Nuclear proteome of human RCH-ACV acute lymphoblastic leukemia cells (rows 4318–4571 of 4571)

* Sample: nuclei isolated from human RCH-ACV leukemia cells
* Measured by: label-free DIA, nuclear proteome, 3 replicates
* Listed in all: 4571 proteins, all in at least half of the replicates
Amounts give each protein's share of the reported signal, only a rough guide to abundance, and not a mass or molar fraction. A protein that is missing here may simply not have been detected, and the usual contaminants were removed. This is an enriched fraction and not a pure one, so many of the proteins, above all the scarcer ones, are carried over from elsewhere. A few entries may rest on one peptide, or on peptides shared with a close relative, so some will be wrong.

gene_name	name	abundance (ppm)	detected_in
FIS1	Mitochondrial fission 1 protein	4.9	2/3
EPS15	Epidermal growth factor receptor substrate 15	4.9	3/3
MARF1	Meiosis regulator and mRNA stability factor 1	4.9	3/3
KATNAL1	Katanin p60 ATPase-containing subunit A-like 1	4.9	2/3
MTMR2	Phosphatidylinositol-3,5-bisphosphate 3-phosphatase MTMR2	4.9	2/3
FRA10AC1	Protein FRA10AC1	4.8	2/3
TM9SF1	Transmembrane 9 superfamily member 1	4.8	3/3
TFEB	Transcription factor EB	4.8	3/3
NLRC3	NLR family CARD domain-containing protein 3	4.8	2/3
MYO1G	Unconventional myosin-Ig	4.8	2/3
ACOX3	Peroxisomal acyl-coenzyme A oxidase 3	4.8	3/3
SIRT7	NAD-dependent protein deacetylase sirtuin-7	4.8	2/3
ALDH16A1	Aldehyde dehydrogenase family 16 member A1	4.8	3/3
PBXIP1	Pre-B-cell leukemia transcription factor-interacting protein 1	4.7	2/3
LRCH3	DISP complex protein LRCH3	4.7	2/3
REXO1	RNA exonuclease 1 homolog	4.7	2/3
COG4	Conserved oligomeric Golgi complex subunit 4	4.7	2/3
CEMIP2	Cell surface hyaluronidase CEMIP2	4.7	2/3
PLD3	5'-3' exonuclease PLD3	4.7	2/3
TGIF2	Homeobox protein TGIF2	4.7	2/3
TENT2	Poly(A) RNA polymerase GLD2	4.7	3/3
LRPAP1	Alpha-2-macroglobulin receptor-associated protein	4.6	3/3
PPP1R16B	Protein phosphatase 1 regulatory inhibitor subunit 16B	4.6	2/3
UBTD2	Ubiquitin domain-containing protein 2	4.6	3/3
RNFT1	E3 ubiquitin-protein ligase RNFT1	4.6	2/3
RMDN2	Regulator of microtubule dynamics protein 2	4.5	2/3
HSD17B7	3-keto-steroid reductase/17-beta-hydroxysteroid dehydrogenase 7	4.5	3/3
FBXO22	F-box only protein 22	4.5	2/3
RIC1	Guanine nucleotide exchange factor subunit RIC1	4.5	2/3
FUNDC1	FUN14 domain-containing protein 1	4.5	3/3
PPP6R1	Serine/threonine-protein phosphatase 6 regulatory subunit 1	4.5	3/3
RCE1	CAAX prenyl protease 2	4.5	2/3
CTDSP1	Carboxy-terminal domain RNA polymerase II polypeptide A small phosphatase 1	4.5	3/3
DUSP14	Dual specificity protein phosphatase 14	4.4	3/3
MARCHF6	E3 ubiquitin-protein ligase MARCHF6	4.4	2/3
SLC25A42	Mitochondrial coenzyme A transporter SLC25A42	4.4	3/3
ZNHIT2	Zinc finger HIT domain-containing protein 2	4.3	2/3
NUFIP1	FMR1-interacting protein NUFIP1	4.3	3/3
OS9	Protein OS-9	4.3	2/3
CDCA8	Borealin	4.3	3/3
HUS1	Checkpoint protein HUS1	4.2	3/3
NABP1	SOSS complex subunit B2	4.2	2/3
DEPDC1B	DEP domain-containing protein 1B	4.2	3/3
TANC2	Protein TANC2	4.2	2/3
DPY19L3	Protein C-mannosyl-transferase DPY19L3	4.2	3/3
CDC42BPB	Serine/threonine-protein kinase MRCK beta	4.2	3/3
MT-ND3	NADH-ubiquinone oxidoreductase chain 3	4.2	2/3
MED9	Mediator of RNA polymerase II transcription subunit 9	4.2	3/3
ATP6V1F	V-type proton ATPase subunit F	4.2	2/3
REPIN1	DNA-binding protein REPIN1	4.2	3/3
MPV17	Mitochondrial inner membrane protein Mpv17	4.2	2/3
PCYOX1L	Prenylcysteine oxidase 1-like	4.2	3/3
TCHP	Trichoplein keratin filament-binding protein	4.2	2/3
RRAS	Ras-related protein R-Ras	4.1	2/3
THAP3	THAP domain-containing protein 3	4.1	3/3
PLXNB2	Plexin-B2	4.1	2/3
TENT4B	Terminal nucleotidyltransferase 4B	4.1	3/3
LPCAT3	Lysophospholipid acyltransferase 5	4.1	2/3
TEAD4	Transcriptional enhancer factor TEF-3	4.1	2/3
MCOLN3	Mucolipin-3	4.1	2/3
OCRL	Inositol polyphosphate 5-phosphatase OCRL	4.1	2/3
SETD1B	Histone-lysine N-methyltransferase SETD1B	4	3/3
MED26	Mediator of RNA polymerase II transcription subunit 26	4	3/3
RALBP1	RalA-binding protein 1	4	3/3
TRIO	Triple functional domain protein	4	3/3
VIL1	Villin-1	4	2/3
COX10	Protoheme IX farnesyltransferase, mitochondrial	4	3/3
DNAJC16	DnaJ homolog subfamily C member 16	4	3/3
FAM184A	Protein FAM184A	4	2/3
ZBTB4	Zinc finger and BTB domain-containing protein 4	4	3/3
DDX19A	ATP-dependent RNA helicase DDX19A	4	3/3
TADA2A	Transcriptional adapter 2-alpha	3.9	2/3
CDK4	Cyclin-dependent kinase 4	3.9	3/3
RRP15	RRP15-like protein	3.9	3/3
AMMECR1L	AMMECR1-like protein	3.9	3/3
ZKSCAN4	Zinc finger protein with KRAB and SCAN domains 4	3.9	2/3
CENPQ	Centromere protein Q	3.9	3/3
TMLHE	Trimethyllysine dioxygenase, mitochondrial	3.9	2/3
CADM4	Cell adhesion molecule 4	3.9	3/3
TOPORS	E3 ubiquitin-protein ligase Topors	3.9	2/3
TARBP2	RISC-loading complex subunit TARBP2	3.8	3/3
ZNF566	Zinc finger protein 566	3.8	3/3
HGS	Hepatocyte growth factor-regulated tyrosine kinase substrate	3.8	2/3
MTERF3	Transcription termination factor 3, mitochondrial	3.8	3/3
BATF3	Basic leucine zipper transcriptional factor ATF-like 3	3.8	2/3
DOCK1	Dedicator of cytokinesis protein 1	3.8	2/3
DUS3L	tRNA-dihydrouridine(47) synthase [NAD(P)(+)]-like	3.8	2/3
RPAP2	Putative RNA polymerase II subunit B1 CTD phosphatase RPAP2	3.8	2/3
CDK5RAP1	Mitochondrial tRNA methylthiotransferase CDK5RAP1	3.8	2/3
VCPIP1	Deubiquitinating protein VCPIP1	3.8	2/3
RFXANK	DNA-binding protein RFXANK	3.8	2/3
ZNF367	Zinc finger protein 367	3.7	3/3
TTC21B	Tetratricopeptide repeat protein 21B	3.7	2/3
PRPF40B	Pre-mRNA-processing factor 40 homolog B	3.7	3/3
CSGALNACT2	Chondroitin sulfate N-acetylgalactosaminyltransferase 2	3.7	2/3
SP100	Nuclear autoantigen Sp-100	3.7	2/3
PCYT1A	Choline-phosphate cytidylyltransferase A	3.7	2/3
CLIP1	CAP-Gly domain-containing linker protein 1	3.7	2/3
PHIP	PH-interacting protein	3.7	2/3
TNRC18	Trinucleotide repeat-containing gene 18 protein	3.7	2/3
RC3H1	Roquin-1	3.7	3/3
ITM2C	Integral membrane protein 2C	3.7	3/3
RDH11	Retinol dehydrogenase 11	3.7	3/3
GRN	Progranulin	3.6	3/3
UXS1	UDP-glucuronic acid decarboxylase 1	3.6	2/3
HMOX2	Heme oxygenase 2	3.6	2/3
OGG1	N-glycosylase/DNA lyase	3.6	2/3
FBXW7	F-box/WD repeat-containing protein 7	3.6	3/3
PTPRE	Receptor-type tyrosine-protein phosphatase epsilon	3.6	2/3
GNA12	Guanine nucleotide-binding protein subunit alpha-12	3.6	3/3
COG1	Conserved oligomeric Golgi complex subunit 1	3.6	2/3
NUP42	Nucleoporin NUP42	3.6	2/3
HGSNAT	Heparan-alpha-glucosaminide N-acetyltransferase	3.6	2/3
GSDMA	Gasdermin-A	3.5	2/3
ARHGAP45	Rho GTPase-activating protein 45	3.5	2/3
HLX	H2.0-like homeobox protein	3.5	2/3
ASXL1	Polycomb group protein ASXL1	3.5	3/3
ZBTB5	Zinc finger and BTB domain-containing protein 5	3.4	3/3
MBP	Myelin basic protein	3.4	3/3
TMEM260	Protein O-mannosyl-transferase TMEM260	3.4	2/3
SNX17	Sorting nexin-17	3.4	3/3
BRF1	Transcription factor IIIB 90 kDa subunit	3.4	2/3
CNNM4	Metal transporter CNNM4	3.4	3/3
TKFC	Triokinase/FMN cyclase	3.4	2/3
MTG2	Mitochondrial ribosome-associated GTPase 2	3.3	2/3
TUT4	Terminal uridylyltransferase 4	3.3	3/3
SAAL1	Protein SAAL1	3.3	2/3
TUBGCP5	Gamma-tubulin complex component 5	3.3	3/3
CFAP298	Cilia- and flagella-associated protein 298	3.2	2/3
KANK2	KN motif and ankyrin repeat domain-containing protein 2	3.2	2/3
GPS2	G protein pathway suppressor 2	3.1	3/3
SREBF2	Sterol regulatory element-binding protein 2	3.1	2/3
XPO7	Exportin-7	3.1	2/3
PTPN9	Tyrosine-protein phosphatase non-receptor type 9	3.1	3/3
LIX1L	LIX1-like protein	3	2/3
CSPP1	Centrosome and spindle pole-associated protein 1	3	3/3
FANCL	E3 ubiquitin-protein ligase FANCL	3	2/3
DONSON	Protein downstream neighbor of Son	3	3/3
CAMK2G	Calcium/calmodulin-dependent protein kinase type II subunit gamma	3	2/3
MPDU1	Mannose-P-dolichol utilization defect 1 protein	3	2/3
RPL13A	Large ribosomal subunit protein uL13	3	3/3
HMGN2	Non-histone chromosomal protein HMG-17	3	3/3
SUMF2	Inactive C-alpha-formylglycine-generating enzyme 2	3	2/3
FAM117B	Protein FAM117B	2.9	2/3
NOC2L	Nucleolar complex protein 2 homolog	2.9	2/3
ANKRD27	Ankyrin repeat domain-containing protein 27	2.9	3/3
B4GALT3	Beta-1,4-galactosyltransferase 3	2.9	2/3
TMEM168	Transmembrane protein 168	2.9	2/3
LANCL2	LanC-like protein 2	2.9	3/3
LPCAT4	Lysophospholipid acyltransferase LPCAT4	2.9	2/3
IPO9	Importin-9	2.8	2/3
KIFBP	KIF-binding protein	2.8	3/3
ZNF253	Zinc finger protein 253	2.8	2/3
SPATS2L	SPATS2-like protein	2.8	3/3
DNAJC25	DnaJ homolog subfamily C member 25	2.8	3/3
MAP4K3	Mitogen-activated protein kinase kinase kinase kinase 3	2.8	2/3
C3orf38	Uncharacterized protein C3orf38	2.8	3/3
ZNF451	E3 SUMO-protein ligase ZNF451	2.8	2/3
ACOT8	Acyl-coenzyme A thioesterase 8	2.7	3/3
PLEKHA2	Pleckstrin homology domain-containing family A member 2	2.7	3/3
ARHGAP30	Rho GTPase-activating protein 30	2.7	2/3
POM121	Nuclear envelope pore membrane protein POM 121	2.7	3/3
ZMYM1	Zinc finger MYM-type protein 1	2.6	2/3
OSBPL11	Oxysterol-binding protein-related protein 11	2.6	2/3
DPF1	Zinc finger protein neuro-d4	2.6	3/3
CAMK2B	Calcium/calmodulin-dependent protein kinase type II subunit beta	2.6	2/3
CD81	CD81 antigen	2.6	2/3
ATP1A4	Sodium/potassium-transporting ATPase subunit alpha-4	2.6	2/3
FTO	Alpha-ketoglutarate-dependent dioxygenase FTO	2.5	2/3
PKN1	Serine/threonine-protein kinase N1	2.5	2/3
AATF	Protein AATF	2.5	2/3
GOLT1B	Vesicle transport protein GOT1B	2.5	2/3
NEK4	Serine/threonine-protein kinase Nek4	2.5	2/3
RUFY1	RUN and FYVE domain-containing protein 1	2.5	2/3
NOPCHAP1	NOP protein chaperone 1	2.5	3/3
SRF	Serum response factor	2.4	3/3
BLOC1S4	Biogenesis of lysosome-related organelles complex 1 subunit 4	2.4	2/3
TCEANC2	Transcription elongation factor A N-terminal and central domain-containing protein 2	2.4	3/3
TRAPPC10	Trafficking protein particle complex subunit 10	2.4	3/3
MLH3	DNA mismatch repair protein Mlh3	2.4	2/3
FTSJ3	pre-rRNA 2'-O-ribose RNA methyltransferase FTSJ3	2.4	2/3
HMGXB3	HMG domain-containing protein 3	2.4	3/3
POM121C	Nuclear envelope pore membrane protein POM 121C	2.3	2/3
TAB2	TGF-beta-activated kinase 1 and MAP3K7-binding protein 2	2.3	3/3
CIB1	Calcium and integrin-binding protein 1	2.3	2/3
PLEKHO1	Pleckstrin homology domain-containing family O member 1	2.3	2/3
KIF3A	Kinesin-like protein KIF3A	2.3	2/3
PPP1R2	Protein phosphatase inhibitor 2	2.3	3/3
HMGN4	High mobility group nucleosome-binding domain-containing protein 4	2.3	2/3
RSPRY1	RING finger and SPRY domain-containing protein 1	2.2	2/3
KIF15	Kinesin-like protein KIF15	2.2	2/3
EIF1	Eukaryotic translation initiation factor 1	2.2	2/3
CARM1	Histone-arginine methyltransferase CARM1	2.2	2/3
E2F4	Transcription factor E2F4	2.2	3/3
PLEKHG5	Pleckstrin homology domain-containing family G member 5	2.2	2/3
FOXM1	Forkhead box protein M1	2.2	2/3
RAD54L2	Helicase ARIP4	2.2	2/3
GRIPAP1	GRIP1-associated protein 1	2.2	2/3
BRAT1	Integrator complex assembly factor BRAT1	2.2	2/3
THEMIS	Protein THEMIS	2.2	2/3
USP19	Ubiquitin carboxyl-terminal hydrolase 19	2.2	2/3
PLPP6	Polyisoprenoid diphosphate/phosphate phosphohydrolase PLPP6	2.1	2/3
USP37	Ubiquitin carboxyl-terminal hydrolase 37	2.1	2/3
TEDC2	Tubulin epsilon and delta complex protein 2	2.1	2/3
HPS6	BLOC-2 complex member HPS6	2.1	2/3
AJUBA	LIM domain-containing protein ajuba	2.1	2/3
PSAP	Prosaposin	2.1	2/3
TRAK1	Trafficking kinesin-binding protein 1	2.1	2/3
SLC27A3	Long-chain fatty acid transport protein 3	2	3/3
LIG4	DNA ligase 4	2	3/3
ZBTB17	Zinc finger and BTB domain-containing protein 17	2	2/3
RPL22L1	Ribosomal protein eL22-like	1.9	3/3
FAM219B	Protein FAM219B	1.9	3/3
TRIM13	E3 ubiquitin-protein ligase TRIM13	1.9	3/3
C1orf43	Protein C1orf43	1.8	2/3
GOLPH3L	Golgi phosphoprotein 3-like	1.8	2/3
AZGP1	Zinc-alpha-2-glycoprotein	1.8	2/3
TMEM131	Transmembrane protein 131	1.7	2/3
PNPLA8	Calcium-independent phospholipase A2-gamma	1.7	2/3
SLC12A9	Solute carrier family 12 member 9	1.7	2/3
GON4L	GON-4-like protein	1.7	2/3
NUP85	Nuclear pore complex protein Nup85	1.7	2/3
SENP1	Sentrin-specific protease 1	1.6	2/3
DCLRE1C	Protein artemis	1.6	2/3
PUM3	Pumilio homolog 3	1.6	2/3
TRPM1	Transient receptor potential cation channel subfamily M member 1	1.5	2/3
SRD5A3	Polyprenal reductase	1.4	2/3
ICE1	Little elongation complex subunit 1	1.3	3/3
CENPI	Centromere protein I	1.3	2/3
ADGRE5	Adhesion G protein-coupled receptor E5	1.3	2/3
ERGIC2	Endoplasmic reticulum-Golgi intermediate compartment protein 2	1.3	2/3
GTF2A2	Transcription initiation factor IIA subunit 2	1.2	3/3
LSM11	U7 snRNA-associated Sm-like protein LSm11	1.2	2/3
MEX3C	RNA-binding E3 ubiquitin-protein ligase MEX3C	1.2	2/3
RAP1GAP2	Rap1 GTPase-activating protein 2	1.2	2/3
ACAD10	Acyl-CoA dehydrogenase family member 10	1.2	2/3
LSS	Lanosterol synthase	1.1	2/3
FAM83D	Protein FAM83D	1.1	2/3
POT1	Protection of telomeres protein 1	1.1	2/3
ARMC5	Armadillo repeat-containing protein 5	1.1	2/3
ZNF771	Zinc finger protein 771	1.1	2/3
DCAF8	DDB1- and CUL4-associated factor 8	1.1	2/3
MCPH1	Microcephalin	1.1	2/3
ELOVL2	Very long chain fatty acid elongase 2	1	2/3
RETSAT	All-trans-retinol 13,14-reductase	1	2/3
PIBF1	Progesterone-induced-blocking factor 1	1	2/3
HELQ	Helicase POLQ-like	0.99	2/3
ME3	NADP-dependent malic enzyme, mitochondrial	0.96	2/3
SS18L1	Calcium-responsive transactivator	0.95	2/3
RAPGEF6	Rap guanine nucleotide exchange factor 6	0.95	2/3
RCBTB1	RCC1 and BTB domain-containing protein 1	0.91	2/3
DHRSX	Polyprenol dehydrogenase	0.66	2/3
EXOC6B	Exocyst complex component 6B	0.61	2/3
BABAM1	BRISC and BRCA1-A complex member 1	0.43	2/3